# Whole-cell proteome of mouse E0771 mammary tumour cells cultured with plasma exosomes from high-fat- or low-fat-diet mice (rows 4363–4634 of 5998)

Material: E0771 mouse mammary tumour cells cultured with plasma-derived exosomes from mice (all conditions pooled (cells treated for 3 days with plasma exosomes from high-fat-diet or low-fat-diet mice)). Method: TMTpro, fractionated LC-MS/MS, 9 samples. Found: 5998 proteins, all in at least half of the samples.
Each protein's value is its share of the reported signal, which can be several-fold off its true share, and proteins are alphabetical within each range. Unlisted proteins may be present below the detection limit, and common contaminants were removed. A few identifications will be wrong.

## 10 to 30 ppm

| symbol | accession | protein name |
| --- | --- | --- |
| Abhd4 | Q8VD66 | (Lyso)-N-acylphosphatidylethanolamine lipase |
| Acsl4 | Q9QUJ7 | Long-chain-fatty-acid--CoA ligase 4 |
| Adat1 | Q9JHI2 | tRNA-specific adenosine deaminase 1 |
| Aff1 | O88573 | AF4/FMR2 family member 1 |
| Agpat5 | Q9D1E8 | 1-acyl-sn-glycerol-3-phosphate acyltransferase epsilon |
| Akt1s1 | Q9D1F4 | Proline-rich AKT1 substrate 1 |
| Aldh4a1 | Q8CHT0 | Delta-1-pyrroline-5-carboxylate dehydrogenase, mitochondrial |
| Ambra1 | A2AH22 | Activating molecule in BECN1-regulated autophagy protein 1 |
| Arf5 | P84084 | ADP-ribosylation factor 5 |
| Arhgap22 | Q8BL80 | Rho GTPase-activating protein 22 |
| Atg16l1 | Q8C0J2 | Autophagy-related protein 16-1 |
| Atp11a | P98197 | Phospholipid-transporting ATPase IH |
| Atp5f1d | Q9D3D9 | ATP synthase F(1) complex subunit delta, mitochondrial |
| Atp5if1 | O35143 | ATPase inhibitor, mitochondrial |
| Atp5me | Q06185 | ATP synthase F(0) complex subunit e, mitochondrial |
| B3gat3 | P58158 | Galactosylgalactosylxylosylprotein 3-beta-glucuronosyltransferase 3 |
| Bach1 | P97302 | Transcription regulator protein BACH1 |
| Bcs1l | Q9CZP5 | Mitochondrial chaperone BCS1 |
| Bicral | Q8CHH5 | BRD4-interacting chromatin-remodeling complex-associated protein-like |
| Bnip2 | O54940 | BCL2/adenovirus E1B 19 kDa protein-interacting protein 2 |
| Cant1 | Q8VCF1 | Soluble calcium-activated nucleotidase 1 |
| Ccdc43 | Q9CR29 | Coiled-coil domain-containing protein 43 |
| Cdk17 | Q8K0D0 | Cyclin-dependent kinase 17 |
| Cenpi | Q8K1K4 | Centromere protein I |
| Cep162 | Q6ZQ06 | Centrosomal protein of 162 kDa |
| Cep290 | Q6A078 | Centrosomal protein of 290 kDa |
| Cep97 | Q9CZ62 | Centrosomal protein of 97 kDa |
| Chchd1 | Q9CQA6 | Small ribosomal subunit protein mS37 |
| Chchd5 | Q9CQP3 | Coiled-coil-helix-coiled-coil-helix domain-containing protein 5 |
| Chek1 | O35280 | Serine/threonine-protein kinase Chk1 |
| Cks2 | P56390 | Cyclin-dependent kinases regulatory subunit 2 |
| Clp1 | Q99LI9 | Polyribonucleotide 5'-hydroxyl-kinase Clp1 |
| Clspn | Q80YR7 | Claspin |
| Cluap1 | Q8R3P7 | Clusterin-associated protein 1 |
| Cmip | Q9D486 | C-Maf-inducing protein |
| Cmpk2 | Q3U5Q7 | UMP-CMP kinase 2, mitochondrial |
| Cnpy4 | Q8BQ47 | Protein canopy homolog 4 |
| Coa5 | Q99M07 | Cytochrome c oxidase assembly factor 5 |
| Coq3 | Q8BMS4 | Ubiquinone biosynthesis O-methyltransferase, mitochondrial |
| Coq9 | Q8K1Z0 | Ubiquinone biosynthesis protein COQ9, mitochondrial |
| Cpe | Q00493 | Carboxypeptidase E |
| Crbn | Q8C7D2 | Protein cereblon |
| Creb1 | Q01147 | Cyclic AMP-responsive element-binding protein 1 |
| Cry2 | Q9R194 | Cryptochrome-2 |
| Custos | Q3UY34 | Protein CUSTOS |
| Cyb5a | P56395 | Cytochrome b5 |
| Dag1 | Q62165 | Dystroglycan 1 |
| Dclk2 | Q6PGN3 | Serine/threonine-protein kinase DCLK2 |
| Depdc7 | Q91WS7 | DEP domain-containing protein 7 |
| Dera | Q91YP3 | Deoxyribose-phosphate aldolase |
| Derpc | P0CG14 | Decreased expression in renal and prostate cancer protein |
| Dnaaf5 | B9EJR8 | Dynein axonemal assembly factor 5 |
| Dnajc15 | Q78YY6 | DnaJ homolog subfamily C member 15 |
| Dtx3l | Q3UIR3 | E3 ubiquitin-protein ligase DTX3L |
| Dynlt1 | P51807 | Dynein light chain Tctex-type 1 |
| Eef1e1 | Q9D1M4 | Eukaryotic translation elongation factor 1 epsilon-1 |
| Eif2ak4 | Q9QZ05 | eIF-2-alpha kinase GCN2 |
| Eif2b1 | Q99LC8 | Translation initiation factor eIF2B subunit alpha |
| Elf1 | Q60775 | ETS-related transcription factor Elf-1 |
| Epb41 | P48193 | Protein 4.1 |
| Exosc5 | Q9CRA8 | Exosome complex component RRP46 |
| Fads3 | Q9JJE7 | Fatty acid desaturase 3 |
| Fam234b | Q8BYI8 | Protein FAM234B |
| Fanci | Q8K368 | Fanconi anemia group I protein homolog |
| Fbh1 | Q8K2I9 | F-box DNA helicase 1 |
| Fbxo38 | Q8BMI0 | F-box only protein 38 |
| Fibp | Q9JI19 | Acidic fibroblast growth factor intracellular-binding protein |
| Fkbp11 | Q9D1M7 | Peptidyl-prolyl cis-trans isomerase FKBP11 |
| Flvcr1 | B2RXV4 | Choline/ethanolamine transporter FLVCR1 |
| Foxred1 | Q3TQB2 | FAD-dependent oxidoreductase domain-containing protein 1 |
| Frmd8 | Q3UFK8 | FERM domain-containing protein 8 |
| Gbe1 | Q9D6Y9 | 1,4-alpha-glucan-branching enzyme |
| Gid4 | Q9CPY6 | Glucose-induced degradation protein 4 homolog |
| Gjb4 | Q02738 | Gap junction beta-4 protein |
| Gkap1 | Q9JMB0 | G kinase-anchoring protein 1 |
| Glmp | Q9JHJ3 | Glycosylated lysosomal membrane protein |
| Gnb4 | P29387 | Guanine nucleotide-binding protein subunit beta-4 |
| Gne | Q91WG8 | Bifunctional UDP-N-acetylglucosamine 2-epimerase/N-acetylmannosamine kinase |
| Golga7 | Q91W53 | Golgin subfamily A member 7 |
| Gpat4 | Q8K2C8 | Glycerol-3-phosphate acyltransferase 4 |
| Gpsm1 | Q6IR34 | G-protein-signaling modulator 1 |
| Gpx1 | P11352 | Glutathione peroxidase 1 |
| Gpx4 | O70325 | Phospholipid hydroperoxide glutathione peroxidase GPX4 |
| Gpx8 | Q9D7B7 | Probable glutathione peroxidase 8 |
| H3-3a/H3-5 | P84244 | Histone H3.3 |
| Hdgfl2 | Q3UMU9 | Hepatoma-derived growth factor-related protein 2 |
| Hif1an | Q8BLR9 | Hypoxia-inducible factor 1-alpha inhibitor |
| Hoxd9/Hoxb7/Hoxc5/… | P28357 | Homeobox protein Hox-D9 |
| Hs6st1 | Q9QYK5 | Heparan-sulfate 6-O-sulfotransferase 1 |
| Ifi204 | P0DOV2 | Interferon-activable protein 204 |
| Ifi30 | Q9ESY9 | Gamma-interferon-inducible lysosomal thiol reductase |
| Ifitm2 | Q99J93 | Interferon-induced transmembrane protein 2 |
| Il2rg | P34902 | Cytokine receptor common subunit gamma |
| Il6st | Q00560 | Interleukin-6 receptor subunit beta |
| Inpp1 | P49442 | Inositol polyphosphate 1-phosphatase |
| Inpp5f | Q8CDA1 | Phosphatidylinositide phosphatase SAC2 |
| Ints10 | Q8K2A7 | Integrator complex subunit 10 |
| Ipo11 | Q8K2V6 | Importin-11 |
| Irf2 | P23906 | Interferon regulatory factor 2 |
| Itm2b | O89051 | Integral membrane protein 2B |
| Jade3 | Q6IE82 | Protein Jade-3 |
| Jcad | Q5DTX6 | Junctional cadherin 5-associated protein |
| Kdm1b | Q8CIG3 | Lysine-specific histone demethylase 1B |
| Kdm4b | Q91VY5 | Lysine-specific demethylase 4B |
| Kif3c | O35066 | Kinesin-like protein KIF3C |
| Kifbp | Q6ZPU9 | KIF-binding protein |
| Klc4 | Q9DBS5 | Kinesin light chain 4 |
| Klf13 | Q9JJZ6 | Krueppel-like factor 13 |
| Klhl20 | Q8VCK5 | Kelch-like protein 20 |
| Krit1 | Q6S5J6 | Krev interaction trapped protein 1 |
| L3hypdh | Q9CXA2 | Trans-L-3-hydroxyproline dehydratase |
| Lcorl | Q3U285 | Ligand-dependent nuclear receptor corepressor-like protein |
| Lgalsl | Q8VED9 | Galectin-related protein |
| Lpin3 | Q99PI4 | Phosphatidate phosphatase LPIN3 |
| Lrba | Q9ESE1 | Lipopolysaccharide-responsive and beige-like anchor protein |
| Lrp2 | A2ARV4 | Low-density lipoprotein receptor-related protein 2 |
| Lrrk2 | Q5S006 | Leucine-rich repeat serine/threonine-protein kinase 2 |
| Lrsam1 | Q80ZI6 | E3 ubiquitin-protein ligase LRSAM1 |
| Lsm10 | Q8QZX5 | U7 snRNA-associated Sm-like protein LSm10 |
| Ltbp3 | Q61810 | Latent-transforming growth factor beta-binding protein 3 |
| Lyrm4 | Q8K215 | LYR motif-containing protein 4 |
| Magi3 | Q9EQJ9 | Membrane-associated guanylate kinase, WW and PDZ domain-containing protein 3 |
| Map1a | Q9QYR6 | Microtubule-associated protein 1A |
| Marchf5 | Q3KNM2 | E3 ubiquitin-protein ligase MARCHF5 |
| Mbtps1 | Q9WTZ2 | Membrane-bound transcription factor site-1 protease |
| Mcrip1 | Q3UGS4 | Mapk-regulated corepressor-interacting protein 1 |
| Mcts1 | Q9DB27 | Malignant T-cell-amplified sequence 1 |
| Mef2d | Q63943 | Myocyte-specific enhancer factor 2D |
| Mex3d | Q3UE17 | RNA-binding protein MEX3D |
| Mical3 | Q8CJ19 | [F-actin]-monooxygenase MICAL3 |
| Micu1 | Q8VCX5 | Calcium uptake protein 1, mitochondrial |
| Mink1 | Q9JM52 | Misshapen-like kinase 1 |
| Mlec | Q6ZQI3 | Malectin |
| Mnd1 | Q8K396 | Meiotic nuclear division protein 1 homolog |
| Mob4 | Q6PEB6 | MOB-like protein phocein |
| Mrpl27 | Q99N92 | Large ribosomal subunit protein bL27m |
| Mrpl44 | Q9CY73 | Large ribosomal subunit protein mL44 |
| Mrps2 | Q924T2 | Small ribosomal subunit protein uS2m |
| Msantd2 | Q6NZR2 | Myb/SANT-like DNA-binding domain-containing protein 2 |
| Mtmr14 | Q8VEL2 | Phosphatidylinositol-3,5-bisphosphate 3-phosphatase MTMR14 |
| Mto1 | Q923Z3 | 5-taurinomethyluridine-[tRNA] synthase subunit MTO1, mitochondrial |
| Mtrf1l | Q8BJU9 | Peptide chain release factor 1-like, mitochondrial |
| Mvd | Q99JF5 | Diphosphomevalonate decarboxylase |
| Mvk | Q9R008 | Mevalonate kinase |
| Nab1 | Q61122 | NGFI-A-binding protein 1 |
| Nabp1 | Q8BGW5 | SOSS complex subunit B2 |
| Nck2 | O55033 | Cytoplasmic protein NCK2 |
| Ncstn | P57716 | Nicastrin |
| Ndufaf3 | Q9JKL4 | NADH dehydrogenase [ubiquinone] 1 alpha subcomplex assembly factor 3 |
| Ndufaf5 | A2APY7 | Arginine-hydroxylase NDUFAF5, mitochondrial |
| Ndufs7 | Q9DC70 | NADH dehydrogenase [ubiquinone] iron-sulfur protein 7, mitochondrial |
| Nf2 | P46662 | Merlin |
| Nqo2 | Q9JI75 | Ribosyldihydronicotinamide dehydrogenase [quinone] |
| Nr1h2 | Q60644 | Oxysterols receptor LXR-beta |
| Nrbf2 | Q8VCQ3 | Nuclear receptor-binding factor 2 |
| Nrde2 | Q80XC6 | Nuclear exosome regulator NRDE2 |
| Ntan1 | Q64311 | Protein N-terminal asparagine amidohydrolase |
| Olfml3 | Q8BK62 | Olfactomedin-like protein 3 |
| Pagr1a | Q99L02 | PAXIP1-associated glutamate-rich protein 1A |
| Paip2 | Q9D6V8 | Polyadenylate-binding protein-interacting protein 2 |
| Pam16 | Q9CQV1 | Mitochondrial import inner membrane translocase subunit TIM16 |
| Parp8 | Q3UD82 | Protein mono-ADP-ribosyltransferase PARP8 |
| Parva | Q9EPC1 | Alpha-parvin |
| Pask | Q8CEE6 | PAS domain-containing serine/threonine-protein kinase |
| Pax9/Pax1 | P47242 | Paired box protein Pax-9 |
| Paxip1 | Q6NZQ4 | PAX-interacting protein 1 |
| Pbx2 | O35984 | Pre-B-cell leukemia transcription factor 2 |
| Pgpep1 | Q9ESW8 | Pyroglutamyl-peptidase 1 |
| Pgrmc2 | Q80UU9 | Membrane-associated progesterone receptor component 2 |
| Phf20l1 | Q8CCJ9 | PHD finger protein 20-like protein 1 |
| Pik3c2a | Q61194 | Phosphatidylinositol 4-phosphate 3-kinase C2 domain-containing subunit alpha |
| Pitpnm1 | O35954 | Membrane-associated phosphatidylinositol transfer protein 1 |
| Pkmyt1 | Q9ESG9 | Membrane-associated tyrosine- and threonine-specific cdc2-inhibitory kinase |
| Pld3 | O35405 | 5'-3' exonuclease PLD3 |
| Plscr3 | Q9JIZ9 | Phospholipid scramblase 3 |
| Plxna1 | P70206 | Plexin-A1 |
| Pml | Q60953 | Protein PML |
| Pnkd | Q69ZP3 | Probable thioesterase PNKD |
| Poldip2 | Q91VA6 | Polymerase delta-interacting protein 2 |
| Polg | P54099 | DNA polymerase subunit gamma-1 |
| Polr2m | Q6P6I6 | DNA-directed RNA polymerase II subunit GRINL1A |
| Pomp | Q9CQT5 | Proteasome maturation protein |
| Ppp1cb | P62141 | Serine/threonine-protein phosphatase PP1-beta catalytic subunit |
| Prmt9 | Q3U3W5 | Protein arginine N-methyltransferase 9 |
| Prodh | Q9WU79 | Proline dehydrogenase 1, mitochondrial |
| Prune2 | Q52KR3 | Protein prune homolog 2 |
| Psmb10 | O35955 | Proteasome subunit beta type-10 |
| Psmb5 | O55234 | Proteasome subunit beta type-5 |
| Pwwp2a | Q69Z61 | PWWP domain-containing protein 2A |
| Q3U6N9 | Q3U6N9 | UPF0488 protein C8orf33 homolog |
| Q80X32 | Q80X32 | UPF0461 protein C5orf24 homolog |
| Q8C5K5 | Q8C5K5 | Uncharacterized protein CXorf38 homolog |
| Rab4a | P56371 | Ras-related protein Rab-4A |
| Rad51 | Q08297 | DNA repair protein RAD51 homolog 1 |
| Ralgapa1 | Q6GYP7 | Ral GTPase-activating protein subunit alpha-1 |
| Rap2c/Rap2a | Q8BU31 | Ras-related protein Rap-2c |
| Rbbp9 | O88851 | Serine hydrolase RBBP9 |
| Rbm15b | Q6PHZ5 | Putative RNA-binding protein 15B |
| Rbx1 | P62878 | E3 ubiquitin-protein ligase RBX1 |
| Rcc1l | Q9CYF5 | RCC1-like G exchanging factor-like protein |
| Rex1bd | Q9CYZ6 | Required for excision 1-B domain-containing protein |
| Rmdn3 | Q3UJU9 | Regulator of microtubule dynamics protein 3 |
| Rnf31 | Q924T7 | E3 ubiquitin-protein ligase RNF31 |
| Rpe | Q8VEE0 | Ribulose-phosphate 3-epimerase |
| Rps29 | P62274 | Small ribosomal subunit protein uS14 |
| Rps6kc1 | Q8BLK9 | Ribosomal protein S6 kinase delta-1 |
| Rpusd4 | Q9CWX4 | Pseudouridylate synthase RPUSD4, mitochondrial |
| Rtkn | Q8C6B2 | Rhotekin |
| Sac3d1 | A6H687 | SAC3 domain-containing protein 1 |
| Sdhaf3 | Q8BQU3 | Succinate dehydrogenase assembly factor 3, mitochondrial |
| Sec14l2 | Q99J08 | SEC14-like protein 2 |
| Secisbp2l | Q6A098 | Selenocysteine insertion sequence-binding protein 2-like |
| Selenof | Q9ERR7 | Selenoprotein F |
| Selenot | P62342 | Thioredoxin reductase-like selenoprotein T |
| Sfxn3 | Q91V61 | Sideroflexin-3 |
| Sirt5 | Q8K2C6 | NAD-dependent protein deacylase sirtuin-5, mitochondrial |
| Six4 | Q61321 | Homeobox protein SIX4 |
| Slc12a9 | Q99MR3 | Solute carrier family 12 member 9 |
| Slc20a1 | Q61609 | Sodium-dependent phosphate transporter 1 |
| Slc25a22 | Q9D6M3 | Mitochondrial glutamate carrier 1 |
| Slc30a1 | Q60738 | Proton-coupled zinc antiporter SLC30A1 |
| Slc39a14 | Q75N73 | Metal cation symporter ZIP14 |
| Snapc1 | Q8K0S9 | snRNA-activating protein complex subunit 1 |
| Socs6 | Q9JLY0 | Suppressor of cytokine signaling 6 |
| Sord | Q64442 | Sorbitol dehydrogenase |
| Spin1 | Q61142 | Spindlin-1 |
| Srebf1 | Q9WTN3 | Sterol regulatory element-binding protein 1 |
| Stambpl1 | Q76N33 | AMSH-like protease |
| Stk11ip | Q3TAA7 | Serine/threonine-protein kinase 11-interacting protein |
| Stk24 | Q99KH8 | Serine/threonine-protein kinase 24 |
| Stk35 | Q80ZW0 | Serine/threonine-protein kinase 35 |
| Stom | P54116 | Stomatin |
| Stt3b | Q3TDQ1 | Dolichyl-diphosphooligosaccharide--protein glycosyltransferase subunit STT3B |
| Stx12 | Q9ER00 | Syntaxin-12 |
| Tatdn1 | Q6P8M1 | Deoxyribonuclease TATDN1 |
| Tbc1d20 | Q9D9I4 | TBC1 domain family member 20 |
| Tecr | Q9CY27 | Very-long-chain enoyl-CoA reductase |
| Tex10 | Q3URQ0 | Testis-expressed protein 10 |
| Tfb2m | Q3TL26 | Dimethyladenosine transferase 2, mitochondrial |
| Thumpd3 | P97770 | tRNA (guanine(6)-N(2))-methyltransferase THUMP3 |
| Timm10b | Q9WV96 | Mitochondrial import inner membrane translocase subunit Tim10 B |
| Tmem168 | Q91VX9 | Transmembrane protein 168 |
| Tnrc6c | Q3UHC0 | Trinucleotide repeat-containing gene 6C protein |
| Tomm5 | B1AXP6 | Mitochondrial import receptor subunit TOM5 homolog |
| Tor3a | Q9ER38 | Torsin-3A |
| Trappc3 | O55013 | Trafficking protein particle complex subunit 3 |
| Tsen34 | Q8BMZ5 | tRNA-splicing endonuclease subunit Sen34 |
| Ttpal | Q9D3D0 | Alpha-tocopherol transfer protein-like |
| Tubgcp6 | G5E8P0 | Gamma-tubulin complex component 6 |
| Twf2 | Q9Z0P5 | Twinfilin-2 |
| Uck1 | P52623 | Uridine-cytidine kinase 1 |
| Unkl | Q5FWH2 | Putative E3 ubiquitin-protein ligase UNKL |
| Uqcc6 | Q8BTC1 | Ubiquinol-cytochrome c reductase complex assembly factor 6 |
| Uxs1 | Q91XL3 | UDP-glucuronic acid decarboxylase 1 |
| Vps26c | O35075 | Vacuolar protein sorting-associated protein 26C |
| Vps41 | Q5KU39 | Vacuolar protein sorting-associated protein 41 homolog |
| Wdfy1 | E9Q4P1 | WD repeat and FYVE domain-containing protein 1 |
| Wdr47 | Q8CGF6 | WD repeat-containing protein 47 |
| Xpot | Q9CRT8 | Exportin-T |
| Yes1 | Q04736 | Tyrosine-protein kinase Yes |
| Zc2hc1a | Q8BJH1 | Zinc finger C2HC domain-containing protein 1A |
| Zc3h3 | Q8CHP0 | Zinc finger CCCH domain-containing protein 3 |
| Zc3hav1l | Q8BFR1 | Zinc finger CCCH-type antiviral protein 1-like |
| Zcchc4 | Q8BKW4 | rRNA N(6)-adenosine-methyltransferase ZCCHC4 |
| Zfp36l2 | P23949 | mRNA decay activator protein ZFP36L2 |
| Zfp62 | Q8C827 | Zinc finger protein 62 |
| Znf143 | O70230 | Zinc finger protein 143 |
| Znf207 | Q9JMD0 | BUB3-interacting and GLEBS motif-containing protein ZNF207 |
| Znf346 | Q9R0B7 | Zinc finger protein 346 |
| Znf451 | Q8C0P7 | E3 SUMO-protein ligase ZNF451 |
| Znf668 | Q8K2R5 | Zinc finger protein 668 |
| Znf740 | Q6NZQ6 | Zinc finger protein 740 |